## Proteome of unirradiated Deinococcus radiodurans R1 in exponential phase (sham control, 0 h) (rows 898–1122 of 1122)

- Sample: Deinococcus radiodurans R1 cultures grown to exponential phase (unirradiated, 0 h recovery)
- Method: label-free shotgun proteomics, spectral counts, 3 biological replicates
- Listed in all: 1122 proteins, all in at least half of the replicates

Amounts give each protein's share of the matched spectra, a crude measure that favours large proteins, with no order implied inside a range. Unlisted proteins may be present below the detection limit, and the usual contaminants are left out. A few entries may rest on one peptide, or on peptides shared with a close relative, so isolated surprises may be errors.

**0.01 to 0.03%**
Gene,Protein
aroQ,3-dehydroquinate dehydratase
atpD,V-type ATP synthase subunit D
cobB,NAD-dependent protein deacylase
cobT,Nicotinate-nucleotide--dimethylbenzimidazole phosphoribosyltransferase
comB,Probable 2-phosphosulfolactate phosphatase
cysH,Adenosine 5'-phosphosulfate reductase
DR_0013,Chromosome partitioning ATPase Soj
DR_0024,N5-carboxyaminoimidazole ribonucleotide synthase (N5-CAIR synthase) (EC 6.3.4.18) (5-(carboxyamino)imidazole ribonucleotide synthetase)
DR_0025,Vancomycin B-type resistance protein VanW
DR_0097,DUF1802 family protein
DR_0146,Uncharacterized protein
DR_0158,Branched-chain amino acid dehydrogenase
DR_0176,"D-alanyl-D-alanine carboxypeptidase, putative"
DR_0205,"ABC transporter, ATP-binding protein"
DR_0216,Fe-S metabolism associated domain-containing protein
DR_0248,Polymerase nucleotidyl transferase domain-containing protein
DR_0324,"Serine cycle enzyme, putative"
DR_0346,Cytochrome c-type biogenesis protein CcmF
DR_0352,Uncharacterized protein
DR_0361,Competence protein ComEC/Rec2-related protein
DR_0365,"Peptide ABC transporter, permease protein"
DR_0412,"Pyridine nucleotide-disulphide oxidoreductase, class II"
DR_0549,Replicative DNA helicase (EC 3.6.4.12)
DR_0551,"Glutaryl-CoA dehydrogenase, putative"
DR_0565,"Amino acid ABC transporter, permease protein"
DR_0571,FAD dependent oxidoreductase domain-containing protein
DR_0584,Formyltetrahydrofolate deformylase (EC 3.5.1.10) (Formyl-FH(4) hydrolase)
DR_0588,"ATP-dependent Clp protease, ATP-binding subunit ClpA"
DR_0605,GGDEF family protein
DR_0613,DUF1989 domain-containing protein
DR_0629,Cell division protein FtsQ
DR_0656,Proton/sodium-glutamate symport protein
DR_0673,Outer membrane protein beta-barrel domain-containing protein
DR_0685,DUF11 domain-containing protein
DR_0747,Aldose epimerase family protein
DR_0770,"Fimbrial assembly protein PilM, putative"
DR_0821,"Lipase, putative"
DR_0826,Uncharacterized protein
DR_0833,Histone deacetylase/AcuC/AphA family protein
DR_0847,ComA-related protein
DR_0860,Sensor histidine kinase
DR_0902,Uncharacterized protein
DR_0909,Uncharacterized protein
DR_0918,MoxR-related protein
DR_0947,Isochorismatase-like domain-containing protein
DR_0948,Thioredoxin domain-containing protein
DR_0975,MutT/nudix family protein
DR_0989,"Cationic outer membrane protein OmpH, putative"
DR_0992,NADH oxidase
DR_1018,Uncharacterized protein
DR_1034,"Branched-chain amino acid ABC transporter, ATP-binding protein"
DR_1075,YjgP/YjgQ family permease
DR_1085,Methyltransferase type 11 domain-containing protein
DR_1147,Chorismate mutase/prephenate dehydratase
DR_1148,RCK C-terminal domain-containing protein
DR_1169,Uncharacterized protein
DR_1174,Sensory box sensor histidine kinase
DR_1223,Multidrug resistance protein-related protein
DR_1231,Uncharacterized protein
DR_1259,"DNA helicase, SNF2/RAD54 family"
DR_1326,Carboxymethylenebutenolidase-related protein
DR_1330,Uncharacterized isomerase DR_1330
DR_1345,Membrane dipeptidase
DR_1350,"Aminotransferase, class V"
DR_1358,Outer membrane protein
DR_1359,Outer membrane protein
DR_1361,Endopeptidase-related protein
DR_1390,DUF1684 domain-containing protein
DR_1411,"Transporter, sodium/sulfate symporter family"
DR_1434,Nucleotide-binding protein DR_1434
DR_1465,Uncharacterized protein
DR_1470,GerMN domain-containing protein
DR_1507,Putative zinc metalloprotease DR_1507
DR_1514,"2-phosphoglycerate kinase, putative"
DR_1525,"Carbohydrate kinase, PfkB family"
DR_1529,ADP-dependent (S)-NAD(P)H-hydrate dehydratase (EC 4.2.1.136) (ADP-dependent NAD(P)HX dehydratase)
DR_1535,Alpha/beta hydrolase
DR_1552,Uncharacterized protein
DR_1581,"ABC transporter, ATP-binding protein"
DR_1599,Serine protease (EC 3.4.21.-)
DR_1601,Nodulin 21-related protein
DR_1621,Hit family protein
DR_1633,GGDEF family protein
DR_1645,"UDP-N-acetyl-D-mannosaminuronic acid transferase, putative"
DR_1671,Uncharacterized protein
DR_1693,Uncharacterized protein
DR_1698,tRNA-dihydrouridine(20/20a) synthase (EC 1.3.1.-) (EC 1.3.1.91) (DusA-like U20-specific dihydrouridine synthase) (U20-specific Dus)
DR_1744,Uncharacterized protein
DR_1775,DNA helicase (EC 3.6.4.12)
DR_1793,DUF2271 domain-containing protein
DR_1797,Transcription termination/antitermination protein NusA
DR_1863,Pilin biogenesis protein
DR_1884,Transcriptional regulator
DR_1915,Serine aminopeptidase S33 domain-containing protein
DR_1963,Twitching mobility protein
DR_1979,Septicolysin
DR_2003,Uncharacterized protein
DR_2099,Uncharacterized protein
DR_2145,"ABC transporter, ATP-binding protein"
DR_2147,HAD family phosphatase
DR_2155,"Amino acid ABC transporter, permease protein"
DR_2185,Uncharacterized protein
DR_2197,"ABC transporter, permease protein, CysTW family"
DR_2207,Uncharacterized protein
DR_2216,AIM24 family protein
DR_2232,MFS transporter
DR_2247,Carbon monoxide dehydrogenase
DR_2264,"Zinc metallohydrolase, glyoxalase II family"
DR_2294,Periplasmic divalent cation tolerance protein
DR_2345,Uncharacterized metallophosphoesterase DR_2345
DR_2362,Transcriptional regulator
DR_2381,Aldehyde dehydrogenase
DR_2406,Putative esterase DR_2406
DR_2408,"CobW protein, putative"
DR_2439,Damage-inducible protein DinB
DR_2513,PPM-type phosphatase domain-containing protein
DR_2516,Peptidase M16 C-terminal domain-containing protein
DR_2517,Uncharacterized protein
DR_2540,Amidohydrolase 3 domain-containing protein
DR_2549,Epoxide hydrolase-related protein
DR_2592,PASTA domain-containing protein
DR_2622,Methyltransferase domain-containing protein
DR_2630,Thymidylate synthase (TS) (TSase) (EC 2.1.1.45)
DR_A0034,UDP-galactose-lipid carrier transferase
DR_A0038,"Rhamnosyltransferase, putative"
DR_A0042,Glucose-1-phosphate thymidylyltransferase (EC 2.7.7.24)
DR_A0043,"Lipopolysaccharide biosynthesis protein, putative"
DR_A0061,"Drug transport protein, putative"
DR_A0073,Cation-transporting P-type ATPase
DR_A0140,Uncharacterized protein
DR_A0154,Glucosamine--fructose-6-phosphate aminotransferase-related protein
DR_A0196,"Acyl-CoA dehydrogenase, putative"
DR_A0204,Response regulator
DR_A0241,Beta lactamase-related protein
DR_A0266,AAA+ ATPase domain-containing protein
DR_A0333,FraH-related protein
DR_B0100,RNA ligase domain-containing protein
DR_B0124,"Iron-chelator utilization protein, putative"
DR_C0006,Uncharacterized protein
DR_C0007,7-cyano-7-deazaguanine synthase
DR_C0015,Pyrrolo-quinoline quinone repeat domain-containing protein
gatB,Aspartyl/glutamyl-tRNA(Asn/Gln) amidotransferase subunit B
hisD,Histidinol dehydrogenase
hmuV,Hemin import ATP-binding protein HmuV
infA,Translation initiation factor IF-1
lysA,Diaminopimelate decarboxylase
mrp,Iron-sulfur cluster carrier protein
plsY1,Glycerol-3-phosphate acyltransferase 1
pprA,DNA repair protein PprA
pyrB,Aspartate carbamoyltransferase catalytic subunit
recN,DNA repair protein RecN
rimM,Ribosome maturation factor RimM
rnz,Ribonuclease Z
rplD,Large ribosomal subunit protein uL4
rpsR,Small ribosomal subunit protein bS18
ruvB,Holliday junction branch migration complex subunit RuvB
trmB,tRNA (guanine-N(7)-)-methyltransferase
truA,tRNA pseudouridine synthase A
ung,Uracil-DNA glycosylase
uppS,Isoprenyl transferase
xseA,Exodeoxyribonuclease 7 large subunit

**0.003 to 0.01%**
Gene name,Protein name
bphP,Bacteriophytochrome
ddrB,Single-stranded DNA-binding protein DdrB
DR_0094,YbjN domain-containing protein
DR_0280,"Branched-chain amino acid ABC transporter, periplasmic amino acid-binding protein"
DR_0340,Folyl-polyglutamate synthetase
DR_0451,Glutamine synthase
DR_0576,tRNA (cytidine/uridine-2'-O-)-methyltransferase TrmJ (EC 2.1.1.200) (tRNA (cytidine(32)/uridine(32)-2'-O)-methyltransferase) (tRNA Cm32/Um32 methyltransferase)
DR_0664,Uncharacterized protein
DR_0729,"Hydrolase, CbbY/CbbZ/GpH/YieH family"
DR_0740,"Drug transport protein, putative"
DR_1020,ATP-dependent zinc metalloprotease FtsH (EC 3.4.24.-)
DR_1022,NTP pyrophosphohydrolase MazG-like domain-containing protein
DR_1057,"Phosphinothricin acetyltransferase, putative"
DR_1058,N-acetyltransferase domain-containing protein
DR_1121,Uncharacterized protein
DR_1155,"Malate synthase, putative"
DR_1158,2-oxo-4-hydroxy-4-carboxy-5-ureidoimidazoline decarboxylase
DR_1163,Twitching motility protein
DR_1166,Uncharacterized protein
DR_1180,Lipoprotein
DR_1189,"Methylmalonyl-CoA mutase, alpha subunit, chain A"
DR_1203,LmbE-related protein
DR_1209,Bacterioferritin comigratory protein
DR_1298,Radical SAM core domain-containing protein
DR_1542,"Propionyl-CoA carboxylase, beta subunit, putative"
DR_1611,Hydrocarbon-binding protein
DR_1634,FecR protein domain-containing protein
DR_1776,MutT/nudix family protein
DR_1902,ATP-dependent RecD-like DNA helicase (EC 3.6.4.12)
DR_1903,DegV domain-containing protein DR_1903
DR_1906,"L-lactate permease, putative"
DR_1921,Nuclease SbcCD subunit D
DR_1969,HTH hxlR-type domain-containing protein
DR_1985,"Beta-lactamase, putative"
DR_2053,Uncharacterized protein DR_2053
DR_2108,Molybdate metabolism regulator-related protein
DR_2133,DUF3084 domain-containing protein
DR_2181,GTPase
DR_2239,"Acetylornithine deacetylase, putative"
DR_2333,NADH oxidase-related protein
DR_2431,Permease
DR_2436,Uncharacterized protein
DR_2440,NifR3 protein
DR_2590,"Iron ABC transporter, ATP-binding protein"
DR_2625,Lipid-A-disaccharide synthase
DR_A0028,DUF4274 domain-containing protein
DR_A0060,AB hydrolase-1 domain-containing protein
DR_A0131,Helicase
DR_A0182,Uncharacterized protein
DR_A0191,ATPase BadF/BadG/BcrA/BcrD type domain-containing protein
DR_B0033,Arylesterase/monoxygenase
DR_B0074,1-phosphofructokinase
DR_B0097,AB hydrolase-1 domain-containing protein
DR_B0142,Preprotein translocase subunit SecB
DR_C0037,Nodulation protein-related protein
hbd,Probable 3-hydroxybutyryl-CoA dehydrogenase
ispD,2-C-methyl-D-erythritol 4-phosphate cytidylyltransferase
miaA,tRNA dimethylallyltransferase
mntH,Divalent metal cation transporter MntH
proB,Glutamate 5-kinase
recR,Recombination protein RecR
rph,Ribonuclease PH
rqkA,DNA damage-responsive serine/threonine-protein kinase RqkA
thrB,Homoserine kinase